Rattus norvegicus Jpt1 (Jupiter microtubule associated homolog 1)

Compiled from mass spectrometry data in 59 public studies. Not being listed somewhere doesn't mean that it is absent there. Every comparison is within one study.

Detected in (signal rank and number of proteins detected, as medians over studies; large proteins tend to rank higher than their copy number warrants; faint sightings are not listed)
• PC12 cells	#440 of 3600 (3 studies, 230 to 610)
• cortical neurons	#560 of 3300 (2 studies, 410 to 720)
• NR8383 cells	#450 of 1300 (1 study)
• NR8383 macrophages	#480 of 1300 (1 study)
• C6 cells	#630 of 1300 (1 study)
• cerebral cortex	#1100 of 3900 (1 study)
• cardiomyocytes	#1200 of 4000 (3 studies, 620 to 2200)
• spleen	#1000 of 2600 (1 study)
• INS-1 cells	#1300 of 4600 (1 study)
• testis	#1100 of 3000 (4 studies, 580 to 1400)
• INS-1 832/13 cells	#1100 of 3200 (1 study)
• hippocampus	#1300 of 4400 (8 studies, middle half 960 to 1500)
• atrial cardiomyocytes	#1400 of 4400 (1 study)
• thymus	#1300 of 3800 (1 study)
• medial amygdala	#1400 of 4500 (1 study)
• astrocytes	#1300 of 3700 (1 study)
• heart primordium	#2200 of 7200 (1 study)
• neocortex	#1500 of 3300 (1 study)
• visual cortex	#1100 of 1900 (1 study)
• cardiac fibroblasts	#1400 of 2800 (1 study)
• spermatids	#1700 of 4200 (1 study)
• heart	#1800 of 4300 (4 studies, 1000 to 2000)
• primitive heart tube	#2400 of 7100 (1 study)
• Sertoli cells	#2000 of 4400 (1 study)
• cultured neuronal cells	#2400 of 6300 (1 study)
• brain	#1900 of 3300 (5 studies, 1600 to 2200)
• bone marrow mesenchymal stromal cells	#2900 of 7300 (1 study)
• lung	#3100 of 7600 (2 studies, 2800 to 3300)
• spermatocytes	#2500 of 4300 (1 study)
• glomerulus	#3200 of 6200 (1 study)
• prostate	#2600 of 3900 (1 study)
• cerebellar white matter	#2900 of 4900 (1 study)
• spinal cord	#2600 of 3900 (2 studies, 2000 to 3200)
• submandibular gland	#2800 of 4700 (1 study)
• cerebellum molecular layer	#3000 of 5100 (1 study)
• trigeminal ganglion	#3000 of 4800 (1 study)
• neurointermediate lobe of pituitary	#4000 of 7400 (2 studies, 3000 to 5000)
• frontal cortex	#3600 of 5800 (2 studies, 2900 to 4300)
• kidney tubules	#3800 of 5900 (1 study)
• nucleus accumbens	#3800 of 5900 (2 studies, 2500 to 5000)

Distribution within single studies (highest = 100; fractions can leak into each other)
• testis 100, spleen 59, brain 23, heart 17, down to liver 4
• testis 100, lung 24, skeletal muscle 15, kidney 12

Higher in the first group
• 1 day of differentiation vs undifferentiated myoblasts — membrane-enriched fraction of rat L6 myoblast cell line differentiated into myotubes — 1.7× (n=3)
• 7-day myotubes vs undifferentiated myoblasts — membrane-enriched fraction of rat L6 myoblast cell line differentiated into myotubes — 1.6× (n=3)

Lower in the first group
• iE-DAP with CDX vs iE-DAP alone — rat alveolar macrophage NR8383 cells — 2× (n=4)

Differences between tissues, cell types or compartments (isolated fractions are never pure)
• defect callus with scaffold vs contralateral bone, diabetic rats, 21 days — femoral bone tissue of rats — 2.1× higher (n=4)
• testis vs liver, both fresh frozen — Rattus norvegicus — quantified only in testis frozen (n=4)
• testis vs kidney — Rattus norvegicus — 8.8× higher (n=4)

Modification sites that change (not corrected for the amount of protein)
• S82 phosphorylation (Q6AXU6): hyperosmotic stress vs untreated — differentiated rat L6 myotubes — 1.9× higher (n=3)
• S83 phosphorylation (Q6AXU6): hyperosmotic stress vs untreated — differentiated rat L6 myotubes — 3.2× higher (n=3)
• S86 phosphorylation (Q6AXU6): hyperosmotic stress vs untreated — differentiated rat L6 myotubes — 3.1× higher (n=3)
• S87 phosphorylation (Q6AXU6): DNP vs untreated — differentiated rat L6 myotubes — 2.4× higher (n=4)
• S87 phosphorylation (Q6AXU6): aripiprazole vs untreated — differentiated rat L6 myotubes — 3.1× higher (n=4)
• S87 phosphorylation (Q6AXU6): hyperosmotic stress vs untreated — differentiated rat L6 myotubes — 5.8× higher (n=3)